# Mus musculus Etv5, ETS translocation variant 5

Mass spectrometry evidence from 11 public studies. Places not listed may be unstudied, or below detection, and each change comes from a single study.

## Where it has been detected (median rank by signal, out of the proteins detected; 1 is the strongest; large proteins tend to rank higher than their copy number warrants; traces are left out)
- pluripotent stem cells; no. 3100 of 7000 (1 study)
- embryonic stem cells; no. 3200 of 6100 (7 studies, 2300 to 4300)

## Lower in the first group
- mouse embryonic stem cells (E14TG2a) differentiated towards epiblast-like cells; 48 h of epiblast-like cell induction vs untreated: 2.9x (n=4)
- mouse embryonic stem cells (E14TG2a) differentiated towards epiblast-like cells; 72 h of epiblast-like cell induction vs untreated: 2.7x (n=4)
- mouse E14Tg2a embryonic stem cells; serum/LIF steady state vs 2iL ground state: quantified only in 2iL ground state (n=3)
- mouse E14Tg2a embryonic stem cells; epiblast-like stem cells (72 h) vs 2iL ground state: quantified only in 2iL ground state (n=3)
- mouse E14Tg2a embryonic stem cells; 2iL to serum/LIF for 7 days vs 2iL: quantified only in 2iL ground state (n=3)

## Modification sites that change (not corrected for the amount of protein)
- S248 phosphorylation (Q9CXC9): mouse embryonic stem cells grown in SILAC medium; etoposide (0.5 µM, 4 h) vs untreated: 1.9x higher (n=2)
- S248 phosphorylation (Q9CXC9): hippocampus of adult male C57BL/6N mice; pilocarpine-induced status epilepticus vs mock treatment, both 24 h after, diazepam given to both: 1.6x higher (n=4)